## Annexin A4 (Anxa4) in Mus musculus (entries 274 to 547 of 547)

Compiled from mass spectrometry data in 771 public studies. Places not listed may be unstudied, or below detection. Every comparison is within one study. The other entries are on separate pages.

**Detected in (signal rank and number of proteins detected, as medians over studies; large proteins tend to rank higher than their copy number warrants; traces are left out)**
• CD4+ T cells: rank 2200 of 7100 (7 studies, 1700 to 3200)
• forearm bone: rank 2100 of 6400 (1 study)
• synovial fluid: rank 1200 of 2000 (1 study)
• full-grown oocytes: rank 1800 of 4200 (1 study)
• spermatocytes: rank 2400 of 7000 (1 study)
• Hoxb8 progenitor cells: rank 2000 of 4800 (1 study)
• embryo: rank 2300 of 5700 (1 study)
• heart infarct border zone: rank 1600 of 2900 (1 study)
• blood plasma: rank 1500 of 2400 (1 study)
• pelvis: rank 2400 of 6100 (1 study)
• Hoxb8-FL cells: rank 1600 of 2600 (1 study)
• embryonic stem cells: rank 2300 of 5200 (21 studies, middle half 2000 to 2900)
• oocytes: rank 1900 of 3600 (3 studies, 770 to 2300)
• inhibitory forebrain neurons: rank 2000 of 3800 (1 study)
• bone marrow neutrophils: rank 2100 of 4000 (3 studies, 1700 to 2200)
• forebrain excitatory neurons: rank 2300 of 4700 (1 study)
• anterior presomitic mesoderm: rank 3000 of 7500 (1 study)
• morula: rank 1900 of 3300 (1 study)
• lens: rank 1900 of 3000 (2 studies)
• prefrontal cortex: rank 2600 of 5600 (2 studies, 2400 to 2700)
• CGR8 cells: rank 2700 of 6000 (1 study)
• brain: rank 2700 of 6100 (21 studies, middle half 2300 to 3400)
• thalamus: rank 3300 of 8800 (1 study)
• Th17 cells: rank 2400 of 4600 (2 studies, 1600 to 3200)
• posterior presomitic mesoderm: rank 3100 of 7400 (1 study)
• naive CD4+ T cells: rank 2500 of 4500 (1 study)
• mammary xenograft tumor (Homo sapiens with Mus musculus): rank 3400 of 8100 (1 study)
• dentate gyrus: rank 2400 of 3800 (2 studies, 2000 to 2700)
• neural retina: rank 3000 of 6200 (2 studies, 2000 to 4000)
• cerebellum: rank 3100 of 6300 (6 studies, 1700 to 3600)
• leukemia stem cells: rank 3000 of 6100 (2 studies, 1800 to 4200)
• retina: rank 2600 of 4500 (7 studies, 1400 to 5000)
• hippocampus: rank 3000 of 5700 (18 studies, middle half 2200 to 3500)
• cerebral cortex: rank 3300 of 6800 (5 studies, 2000 to 5500)
• striatum: rank 3400 of 7200 (4 studies, 1800 to 3600)
• cortical neurons: rank 3300 of 6900 (1 study)
• T-cell blasts: rank 2600 of 4100 (1 study)
• olfactory bulb: rank 3000 of 5200 (2 studies, 2500 to 3500)
• midbrain: rank 3000 of 5100 (1 study)
• activated CD4+ T cells: rank 2800 of 4400 (1 study)
• blood progenitor cells: rank 3900 of 8300 (1 study)
• cortical neurons (Mus musculus with West Nile virus): rank 3000 of 4800 (1 study)
• neural stem cells: rank 3400 of 6000 (2 studies, 2100 to 4700)
• somites: rank 3900 of 7500 (1 study)
• spinal cord neural stem cells: rank 3400 of 5400 (1 study)
• embryo head: rank 4100 of 7400 (1 study)
• hypothalamus: rank 4100 of 6700 (4 studies, 3300 to 4400)
• nucleus accumbens: rank 3700 of 5400 (1 study)
• round spermatids: rank 4000 of 6100 (2 studies, 3200 to 4800)
• spinal cord stem cell cultures: rank 4500 of 7700 (1 study)

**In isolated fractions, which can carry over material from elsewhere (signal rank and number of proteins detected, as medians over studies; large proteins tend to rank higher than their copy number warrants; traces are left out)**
• bone marrow-derived dendritic cells, phagosomes: rank 9 of 2300 (1 study)
• lung, extracellular vesicles: rank 31 of 2600 (1 study)
• bone marrow-derived macrophages, phagosomes: rank 30 of 2100 (1 study)
• MC3T3-E1 cells, matrix vesicles: rank 32 of 1600 (1 study)
• RAW264.7 cells, phagosomes: rank 62 of 2800 (1 study)
• dental epithelium, nucleus: rank 58 of 2000 (1 study)
• bone marrow-derived macrophages, extracellular vesicles: rank 39 of 830 (1 study)
• pancreas, soluble fraction: rank 110 of 4000 (1 study)
• MH-S cells, extracellular vesicles: rank 120 of 4300 (1 study)
• dermal microvascular endothelial cells, extracellular vesicles: rank 110 of 3300 (1 study)
• 4T1 cells, small extracellular vesicles: rank 120 of 3300 (2 studies, 40 to 200)
• feces, extracellular proteins (Mus musculus with microbial community): rank 48 of 370 (1 study)
• MC3T3-E1 osteoblasts, extracellular vesicles: rank 64 of 650 (1 study)
• AML12 cells, extracellular vesicles: rank 39 of 240 (1 study)
• lung, insoluble fraction: rank 120 of 2000 (1 study)
• iKras PDAC cells, OOPS organic phase: rank 150 of 2600 (1 study)
• 4T1 cells, extracellular vesicles: rank 100 of 1100 (1 study)
• dental epithelium, cytoplasm: rank 89 of 790 (1 study)
• placenta, extracellular vesicles: rank 110 of 1200 (1 study)
• tail tendon, soluble fraction: rank 170 of 2600 (1 study)
• C2C12 cells, cytoplasm: rank 300 of 6900 (1 study)
• heart, amyloid fibrils: rank 63 of 310 (1 study)
• brain microvessels, microvascular fragments: rank 350 of 9100 (1 study)
• adipocytes, extracellular vesicles: rank 150 of 1800 (1 study)
• HCA1 hepatocellular carcinoma cells, extracellular vesicles: rank 92 of 560 (1 study)
• mesothelial cells, cytosol: rank 280 of 4200 (1 study)
• small intestinal epithelial cells, cytosol: rank 310 of 4900 (1 study)
• bone marrow, cytoplasm: rank 400 of 7300 (1 study)
• 4T1 cells, microvesicles: rank 100 of 460 (1 study)
• primary hepatocytes, insoluble fraction: rank 240 of 2200 (1 study)
• T-cell blasts, exosomes: rank 290 of 3100 (1 study)
• gonadal white adipocytes, culture medium: rank 440 of 6900 (1 study)
• TKE2 cells, extracellular vesicles: rank 190 of 1200 (1 study)
• brown adipose tissue, mitochondria: rank 370 of 4300 (1 study)
• embryonic fibroblasts, cytoplasm: rank 250 of 2000 (1 study)
• brain endothelial cells, extracellular vesicles: rank 410 of 4900 (1 study)
• tail tendon, high salt/SDS extract: rank 200 of 1100 (1 study)
• lung, soluble fraction: rank 260 of 1900 (1 study)
• liver, post-nuclear supernatant: rank 390 of 3800 (1 study)
• E0771 LM2 cells, plasma membrane: rank 380 of 3300 (1 study)
• cultured cancer cell lines, extracellular vesicles: rank 250 of 1400 (1 study)
• 3T3-J2 fibroblasts, culture medium: rank 230 of 1100 (1 study)
• heart left ventricle, soluble fraction: rank 440 of 3800 (1 study)
• 4T1 cells, big extracellular vesicles: rank 180 of 620 (1 study)
• liver, cytoplasm: rank 610 of 6600 (1 study)
• hepatic stellate cells, cytosol: rank 420 of 3100 (1 study)
• intestinal organoids, mitochondria: rank 400 of 2700 (1 study)
• bone marrow-derived macrophages, culture medium: rank 270 of 1200 (1 study)
• cytotoxic T cells, extracellular vesicles: rank 340 of 1500 (1 study)
• SCLC cells, extracellular vesicles: rank 440 of 2300 (1 study)
• testis, 80S ribosomes: rank 360 of 1400 (1 study)
• iKras PDAC cells, RNA-bound proteins (OOPS interface): rank 470 of 2200 (1 study)
• lung, nuclear extract: rank 900 of 7400 (1 study)
• urinary bladder, integral membranes: rank 470 of 1800 (1 study)
• kidney, extracted fraction: rank 530 of 2300 (1 study)
• skeletal muscle, cytosol: rank 430 of 1500 (1 study)
• skeletal muscle, soluble fraction: rank 640 of 3100 (1 study)
• bone marrow neutrophils, neutrophil extracellular traps (Mus musculus with SFTS virus): rank 750 of 4200 (1 study)
• primary myoblasts, cytoplasm: rank 820 of 3800 (1 study)
• lung, integral membranes: rank 630 of 2200 (1 study)
• J774 macrophages, light membranes: rank 770 of 3100 (1 study)
• gastrocnemius muscle, soluble fraction: rank 930 of 4300 (1 study)
• liver, membranes: rank 840 of 3500 (1 study)
• heart, membranes: rank 1000 of 4900 (1 study)
• brain, extracellular vesicles: rank 890 of 3700 (1 study)
• 8661 pancreatic cancer cells, culture medium: rank 750 of 2600 (1 study)
• T-cell blasts, T-cell immunological synaptosomes: rank 950 of 3300 (1 study)
• stem cells, chromatin: rank 1200 of 4600 (1 study)
• striatum, synaptosomes: rank 1600 of 7800 (1 study)
• bone marrow, membranes: rank 1700 of 8500 (1 study)
• embryonic stem cells, nucleus: rank 1600 of 6700 (1 study)
• bone marrow neutrophils, neutrophil extracellular traps: rank 1400 of 4600 (1 study)

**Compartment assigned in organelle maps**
• cytosol (UniProt gives zymogen granule membrane): E14TG2a cells, RAW264.7 cells

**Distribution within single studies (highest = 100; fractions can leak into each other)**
• podocytes 100, glomerular endothelial cells 17, mesangial cells 5
• kidney 100, liver 95, brain 20
• intestinal villus 100, intestinal crypt (Paneth cell-enriched) 38, intestinal smooth muscle 15
• lung 100, kidney 3, spleen 3, thymus 1
• BV-2 cells 100, cultured microglia 98, microglia 26
• kidney 100, liver 87, brain 23
• lung 100, stomach 81, small intestine 77, large intestine 70, down to brain 7
• fractions of neural stem cells: cytosol 100, whole 79, nucleus 15
• cerebellum 100, septum 68, tectum 49, olfactory bulb 48, down to frontal cortex 37
• fractions of 4T1 cells: 2800 g pellet 100, small extracellular vesicles 95, large extracellular vesicles 91, motile vesicles 14, down to blebbisomes 12

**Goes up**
• trametinib plus nintedanib (7 days) vs untreated, in secreted proteins in concentrated culture supernatant of mouse 9091 pancreatic cancer cells: 2.4-fold (n=3)
• high-fat diet vs regular chow diet, 6 months, in aorta of Ldlr-deficient mice: 1.6-fold (n=4)
• rapamycin vs no rapamycin, both with anti-IgM + anti-CD40 + IL-4, in primary B cells from mouse lymph nodes, activated in culture: 1.9-fold (n=3)
• MYCi361 vs untreated, both activated, in primary B cells from mouse lymph nodes: 1.6-fold (n=3)
• TLR9 ligand added vs none, in wild-type B cells stimulated with anti-IgM and anti-CD40, in splenic CD23+ B cells from mice, purified and stimulated in vitro: 1.3-fold (n=4)
• TLR9 ligand added vs none, in Rock1 knockout B cells stimulated with anti-IgM and anti-CD40, in splenic CD23+ B cells from mice, purified and stimulated in vitro: 1.3-fold (n=4)
• quizartinib (24 h) vs untreated, in mouse Ba/F3 cells expressing FLT3-ITD with the insertion in the juxtamembrane domain: 1.8-fold (n=4)
• quizartinib (24 h) vs untreated, in mouse Ba/F3 cells expressing FLT3-ITD with the insertion in the tyrosine kinase domain: 1.5-fold (n=4)
• mTOR inhibitor (5 days) vs normal E4.5, in single pre-implantation mouse embryos: 1.7-fold (n=4)
• Compound 27 Elovl1 inhibitor (5 days) vs vehicle, in cytoplasmic fraction of bone marrow cells from INR leukemic mice co-cultured with bone marrow endothelial cells: 2-fold (n=3)
• Compound 27 Elovl1 inhibitor (7 days) vs vehicle, in membrane fraction of bone marrow cells from INR leukemic mice co-cultured with bone marrow endothelial cells: 2-fold (n=3)
• leukemia with heterozygous mutant IL7R vs control pro/pre-B cells, in sorted CD45-intermediate B220-intermediate IgM-negative pro- and pre-B cell precursors from bone marrow of mice: 1.6-fold (n=3)
• Emc3 knockout vs floxed control, in brown adipose tissue of mice: 1.6-fold (n=3)
• sorafenib vs DMSO, in C2C12 mouse myotubes: 1.7-fold (n=3)
• Dot1l knockout vs wild type, in mouse CD8 T cells activated and expanded in culture for 8 days: 1.8-fold (n=4)
• SGC-0946 vs DMSO, in mouse CD8 T cells activated and expanded in culture for 8 days: 1.6-fold (n=4)
• CD3/CD28 stimulation for 48 h vs not stimulated, Foxk1 knockout, in CD8+ T cells from wild-type mice: 1.7-fold (n=4)
• lysolecithin lesion at 7 dpi vs no injection, in corpus callosum of mice: 3.3-fold (n=4)
• lysolecithin lesion at 14 dpi vs no injection, in corpus callosum of mice: 3.9-fold (n=5)
• Clpp knockout plus Lonp1 knockdown vs control, in immortalized mouse embryonic fibroblasts: 1.6-fold (n=3)
• 8 weeks high-fat diet vs 8 weeks regular chow, in epididymal visceral white adipose tissue of mice: 2.2-fold (n=5)
• 4 weeks high-fat diet then 4 weeks chow vs 8 weeks regular chow, in epididymal visceral white adipose tissue of mice: 2.6-fold (n=5)
• 50 nM rapamycin (40 h) vs DMSO in Ctu1 knockout cells, in mouse EPP2 pancreatic cancer cells with doxycycline-induced Cas9: 1.7-fold (n=5)
• 50 nM rapamycin (40 h) vs DMSO in Elp3 knockout cells, in mouse EPP2 pancreatic cancer cells with doxycycline-induced Cas9: 1.6-fold (n=5)
• COX10 knockout vs wild type, in gastrocnemius muscle of adult male mice: 1.6-fold (n=3)
• medium from Atg7 knockout adipocytes vs medium from wild type adipocytes, both on high-fat diet, in medium conditioned for 24 h by gonadal white adipose tissue adipocytes from high-fat-diet-fed mice: 2.4-fold (n=4)
• Bud23 knockout (Mck-Cre) vs Cre-negative littermate control, in hearts of 26-day-old Bud23 fl/fl mice: 1.7-fold (n=3)
• heterozygous Chchd10 mutant knock-in vs wild type, in heart tissue of mice: 1.4-fold (n=4)
• AAV wild-type Rbm20 vs PBS, in wild-type mice, in hearts of mice: 1.9-fold (n=4)
• Rbm20-R636Q homozygous (DCM) vs wild type, both given PBS, in hearts of mice: 1.4-fold (n=4)
• Rbm20 P635L knock-in vs wild type, in NP-40 soluble fraction of left ventricles of 14-17 week old mice: 1.5-fold (n=6)
• Tg-SwDI vs wild type, both placebo treated, in hippocampus of female mice: 1.5-fold (n=4)
• day 4 neutrophils vs day 0 progenitors, control cells, in neutrophils differentiated from mouse Hoxb8 cells for 4 days vs mouse Hoxb8 cell-derived progenitors, before differentiation: 4.8-fold (n=3)
• Mycobacterium tuberculosis infection (MOI 5, 24 h) vs uninfected, in J774.2 mouse macrophage cells: 1.9-fold (n=3)
• Coxiella burnetii infection vs uninfected, in extracellular vesicles from J774 mouse macrophage cultures: 1.6-fold
• unilateral ureteral obstruction vs sham operation, in kidney of adult mice: 2.5-fold (n=5)
• K6W-Ub transgenic vs wild type, at postnatal day 1, in whole lenses of postnatal day 1 C57BL/6J mice: 1.5-fold (n=3)
• postnatal day 30 vs postnatal day 1, wild type, in whole lenses of postnatal day 30 C57BL/6J mice vs whole lenses of postnatal day 1 C57BL/6J mice: 2.3-fold (n=3)
• MYC-driven hepatocellular carcinoma (MYC on) vs normal liver (MYC off), in liver of LAP-tTA/tetO-MYC mice: 1.8-fold (n=9)
• NRF1 knockout vs control, in liver of adult C57BL/6 mice: 2.6-fold (n=12)
• hepatocyte Tsc1 knockout with RagA GTP vs wild type, in livers of adult female mice after 24 h fasting: 1.6-fold (n=4)
• high-fat diet vs regular chow diet, 6 months, in liver of Ldlr-deficient mice: 1.6-fold (n=6)
• liver-specific Lonp1 knockout vs wild type, in liver of mice: 1.6-fold (n=3)
• hepatocyte-specific Atg7 knockout vs control, in cytoplasmic fraction of livers from 3-month-old C57BL/6 mice: 3.3-fold
• hepatocyte Atg7 knockout with p62 S351A vs control, in cytoplasmic fraction of livers from 3-month-old C57BL/6 mice: 2.9-fold
• Neisseria OMVs (50 µg/mL, 24 h) vs PBS, in mouse macrophages in culture: 1.5-fold (n=3)
• 8F mini-oocytes (day 21) vs in vivo fully grown oocytes, in oocyte-like cells (mini-oocytes) induced in culture from mouse embryonic stem cells vs fully grown oocytes collected from ovaries of mice: 9.9-fold (n=3)
• 24 h 2D culture of primary hepatocytes vs whole liver, in primary hepatocytes isolated from liver of adult male C57BL/6NTac mice and 2D-cultured vs liver of adult male C57BL/6NTac mice: 1.7-fold (n=8)
• ERK inhibitor (24 h) vs DMSO, in primary myoblasts isolated from mouse gastrocnemius muscle and expanded in culture: 1.6-fold (n=3)
• IFN-γ activation vs resting, in phagosomes isolated from RAW264.7 mouse macrophages: 2.9-fold (n=3)
• AdipoR1 knockout vs wild type, in neural retina of mice: quantified only in AdipoR1 KO retina (n=6)
• Pkp2 conditional knockout vs control, in right ventricle of mice: 1.5-fold (n=5)
• 14-week-old vs 4-week-old females, in sciatic nerve of C57BL/6J mice: 1.6-fold (n=3)
• early pachytene vs zygotene spermatocytes, in sorted male germ cells from mouse testis: 1.5-fold (n=3)
• 4 weeks vs 1 week of age, in spleen of C57BL/6J mice: 2.2-fold (n=10)
• human aromatase overexpression (AROM+) vs wild type, in testis of 11-month-old male mice: 3.7-fold (n=3)
• Mov10l1 conditional knockout vs littermate control, in testes of adult mice: 2.1-fold (n=5)
• NHWD870 (4 mg/kg, 3 weeks) vs untreated, in testis of six-week-old male C57 mice: 1.4-fold (n=3)

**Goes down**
• low-quality vs standard-quality feeder layer, medium at 6 h, in conditioned medium of lethally irradiated mouse 3T3-J2 fibroblast feeder cells: 2.5-fold (n=3)
• LPS + IL-4 stimulation vs naive, in primary B cells from mouse lymph nodes, activated in culture: 3.4-fold (n=3)
• anti-CD40 + IL-4 (40 h) vs naive, in B cells purified from lymph nodes of adult C57BL/6 mice: 1.7-fold (n=3)
• anti-IgM + IL-4 (40 h) vs naive, in B cells purified from lymph nodes of adult C57BL/6 mice: 1.8-fold (n=3)
• L-carnitine vs none, both under mTOR inhibitor for 2 days, in single pre-implantation mouse embryos: 2.2-fold (n=5)
• LPS and IFN-gamma (M1-like) vs IL-4 (M2-like) polarisation, in bone marrow-derived macrophages from C57BL/6 mice differentiated in culture with M-CSF: 2.5-fold (n=3)
• LPS (48 h) vs unchallenged, wild type mice, in bronchoalveolar lavage fluid of mice: 4.8-fold
• LPS (48 h) vs unchallenged, mannose receptor knockout mice, in bronchoalveolar lavage fluid of mice: 6.4-fold
• 12 weeks high-fat diet vs chow diet, in wild type, in brown adipose tissue of mice: 1.4-fold (n=4)
• insulin glargine vs vehicle, in Atm knockout, in cerebellum of adult mice: 1.8-fold (n=3)
• DSS colitis day 10 vs healthy, in decellularized extracellular matrix of colon from mice: 2-fold (n=5)
• DSS colitis day 80 vs healthy, in decellularized extracellular matrix of colon from mice: 3.3-fold (n=5)
• wild-type C. rodentium-attached cells (6 dpi) vs uninfected, in EpCAM+ colonic epithelial cells sorted from distal colon of C57BL/6 mice: 1.3-fold (n=3)
• CRM12 C. rodentium-attached cells (6 dpi) vs uninfected, in EpCAM+ colonic epithelial cells sorted from distal colon of C57BL/6 mice: 1.4-fold (n=3)
• EGF + bFGF vs bFGF alone (10-day culture), in astrocytes cultured from postnatal cerebral cortex of C57BL/6J mice: 1.7-fold (n=4)
• day 3 vs day 0 of reprogramming, CYLD-deficient, in mouse embryonic fibroblasts and early iPSC colonies during reprogramming with Yamanaka factors: 1.9-fold (n=3)
• 48 h of epiblast-like cell induction vs untreated, in mouse embryonic stem cells (E14TG2a) differentiated towards epiblast-like cells: 1.8-fold (n=4)
• 72 h of epiblast-like cell induction vs untreated, in mouse embryonic stem cells (E14TG2a) differentiated towards epiblast-like cells: 1.6-fold (n=4)
• serum/LIF steady state vs 2iL ground state, in mouse E14Tg2a embryonic stem cells: 4-fold (n=3)
• epiblast-like stem cells (72 h) vs 2iL ground state, in mouse E14Tg2a embryonic stem cells: 2.5-fold (n=3)
• 2iL to serum/LIF for 1 day vs 2iL, in mouse E14Tg2a embryonic stem cells: 2.1-fold (n=3)
• 2iL to serum/LIF for 3 days vs 2iL, in mouse E14Tg2a embryonic stem cells: 3-fold (n=3)
• 2iL to serum/LIF for 7 days vs 2iL, in mouse E14Tg2a embryonic stem cells: 2.7-fold (n=3)
• wild-type LSD1 rescue vs Lsd1 knockout, in mouse CCE embryonic stem cells: 1.3-fold (n=4)
• catalytic-mutant LSD1 (A540E/K662A) rescue vs Lsd1 knockout, in mouse CCE embryonic stem cells: 1.3-fold (n=4)
• high-fat diet vs control diet, in faeces of mice: 3.5-fold (n=9)
• 120 h vs 0 h, in mouse embryonic stem cell-derived gastruloids: 1.6-fold (n=3)
• Kdm5b knockout pool vs wild type, both with 50 mM ethanol for 24 h, in immortalized adult-derived mouse microglial (IMG) cells: 1.6-fold (n=3)
• Kdm5b knockout pool vs wild type, both with LPS for 24 h, in immortalized adult-derived mouse microglial (IMG) cells: 1.6-fold (n=3)
• LPS (6 h) vs untreated, in immortalized mouse macrophages (wild type): 2-fold (n=3)
• LPS (24 h) vs untreated, in immortalized mouse macrophages (wild type): 1.9-fold (n=3)
• LPS (6 h) vs untreated, in MARCKS knockout cells, in immortalized mouse macrophages with CRISPR MARCKS knockout: 2.4-fold (n=3)
• LPS (24 h) vs untreated, in MARCKS knockout cells, in immortalized mouse macrophages with CRISPR MARCKS knockout: 2.5-fold (n=3)
• wild-type Citrobacter rodentium infection vs uninfected, in intestinal epithelial cells isolated from the colon of mice: 1.5-fold (n=2)
• DEN-induced tumor vs saline-treated liver, in mitochondria isolated from liver of adult C3H/HeJ mice: 1.5-fold (n=8)
• lanifibranor (30 mg/kg, 21 days) vs vehicle, in liver of female Lal-/- (lysosomal acid lipase-deficient) mice: 1.6-fold (n=4)
• cold (5 °C) vs thermoneutral (30 °C), 3 weeks, in liver of male C57BL/6J mice: 1.5-fold (n=8)
• p62 T352A knock-in vs p62 wild type, both with hepatocyte Atg7 knockout, in cytoplasmic fraction of livers from 3-month-old C57BL/6 mice: 2.3-fold
• Ba-EVs (periodontitis model) vs control EVs, in extracellular vesicles from mouse macrophage cultures: 4.2-fold (n=3)
• monocytic MDSC vs TAM, in purified monocytic myeloid-derived suppressor cells differentiated ex vivo from bone marrow of C57BL/6 mice vs ex vivo differentiated bone marrow-derived myeloid cells of C57BL/6 mice cultured in B16F0-MCSF conditioned medium: 2.6-fold (n=3)
• Erk1 R84H vs wild-type Erk1, day 1, in NIH3T3 mouse fibroblast stable clones expressing human Erk1: 1.6-fold (n=3)
• zygotene vs leptotene spermatocytes, in sorted male germ cells from mouse testis: 2.5-fold (n=3)
• smooth muscle-specific LRP1 knockout vs wild type, in superior mesenteric artery of 14-week-old mice: 2.1-fold (n=4)

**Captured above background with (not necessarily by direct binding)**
• 10 µM sterculic acid vs vehicle, both after 100 ng/mL LPS for 24 h, in streptavidin pull-downs of biotin-tetrazine clicked proteins from mouse DC2.4 dendritic cells: 2.1-fold (n=3)
• TMEM192-3xHA anti-HA LysoIP vs untagged background, cells expressing human APOE4, in anti-HA lysosome immunoprecipitates from mouse Neuro-2a neuroblastoma cells: 1400-fold (n=3)
• BIN1 isoform 1-TurboID vs cytosolic TurboID proximity labeling, in streptavidin pull-downs of TurboID-biotinylated proteins from mouse N2a neuroblastoma cells stably expressing TurboID, labelled with 50 µM biotin for 30 min: 4.1-fold (n=3)
• B2 SINE 5' fragment RNA pull-down vs biotin-only pull-down, in sciatic nerve axoplasm of mice, pulled down with biotinylated RNA: 2.8-fold (n=3)

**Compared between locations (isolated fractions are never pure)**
• big EVs vs small EVs, in Mus musculus 4T1 cells: 6.5-fold lower (n=3)
• MoVes vs small EVs, in extracellular vesicles from mouse 4T1 breast cancer cells: 6-fold lower (n=3)
• MoVes vs large EVs, in extracellular vesicles from mouse 4T1 breast cancer cells: 7.2-fold lower (n=3)
• CD11b-high vs CD11b-low precursors, both from control mice, in Mus musculus bone marrow monocytes: 1.9-fold higher (n=4)
• brain capillary fraction vs whole brain lysate, in Mus musculus: 12-fold higher (n=4)
• isolated brain endothelial cells vs full brain tissue, in Mus musculus: 26-fold higher (n=4)
• cerebellum vs frontal cortex, in Mus musculus: 2.5-fold higher (n=8)
• tuft cells vs secretory progenitors and deep crypt secretory cells, in Mus musculus: 2.2-fold higher (n=3)
• GFP-positive interneurons vs GFP-negative cells, both from sham mice, in Mus musculus: 4.3-fold lower (n=6)
• GFP-positive interneurons vs GFP-negative cells, both sham, in Mus musculus: 6.4-fold lower (n=6)
• cTECs vs mTECs, in Mus musculus: 1.4-fold lower (n=3)
• RFP-positive vs reporter-negative cells, in FACS-sorted cells from mouse embryonic stem cell-derived gastruloids: 4.2-fold higher (n=3)
• crypt region (Paneth cell-enriched) vs villi, in laser-capture microdissected regions of mouse small intestine: 2.2-fold lower (n=3)
• crypt region (Paneth cell-enriched) vs smooth muscle, in laser-capture microdissected regions of mouse small intestine: 2.5-fold higher (n=3)
• kidney vs brain, in Mus musculus: 5.1-fold higher (n=2)
• kidney vs brain, in Mus musculus: 4.3-fold higher (n=2)
• kidney vs liver, ZT7, in Mus musculus nuclear extract: 1.9-fold higher (n=3)
• liver vs brain, in Mus musculus: 4.9-fold higher (n=2)
• pericentric heterochromatin vs whole nuclei, liver, in Mus musculus liver: quantified only in liver nuclei (n=3)
• liver vs brain, in Mus musculus: 3.8-fold higher (n=2)
• lung vs kidney, in Mus musculus: 25-fold higher (n=3)
• lung vs liver, in Mus musculus membranes: 11-fold higher (n=3)
• lung vs liver, ZT7, in Mus musculus nuclear extract: 13-fold higher (n=3)
• lung vs liver, ZT10, in Mus musculus nuclear extract: 2.7-fold higher (n=3)
• mesangial cells vs endothelial cells, in Mus musculus: 3.5-fold lower (n=5)
• nucleus vs whole cell input, in mouse neural stem cells: 4.6-fold lower (n=4)
• nucleus vs cytosol, in mouse neural stem cells: 6.9-fold lower (n=4)
• podocytes vs endothelial cells, in Mus musculus: 4.4-fold higher (n=5)
• preCFU-E vs preMegE, both wild type, in Mus musculus: 1.5-fold lower (n=3)
• TIS vs parental cell lysate, in Mus musculus T-cell blasts: 8.6-fold higher (n=3)
• exosomes vs parental cell lysate, in Mus musculus T-cell blasts: 83-fold higher (n=3)
• TIS vs parental cell lysate, in Mus musculus T-cell blasts: 7.9-fold higher (n=3)
• exosomes vs parental cell lysate, in Mus musculus T-cell blasts: 36-fold higher (n=3)
• CD8+ vs CD4+ T-cell blast lysate, in Mus musculus T-cell blasts: 2.6-fold higher (n=3)
• thymus vs spleen, in Mus musculus: 2.7-fold lower (n=3)

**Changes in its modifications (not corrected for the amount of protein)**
• Y296 phosphotyrosine (P97429): Fgfr2 lacking exon 18 vs full-length Fgfr2, in mouse NMuMG mammary epithelial cells stably expressing the indicated construct: 1.9-fold lower (n=3)